GM1 18:1;O2/16:0

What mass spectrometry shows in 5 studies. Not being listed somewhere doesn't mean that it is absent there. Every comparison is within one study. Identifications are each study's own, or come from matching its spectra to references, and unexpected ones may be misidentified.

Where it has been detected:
- blood plasma (Homo sapiens): 2 studies
- blood plasma (Mus musculus): 2 studies
- HT-1080 cells (Homo sapiens): 1 study
- heart (Mus musculus): 1 study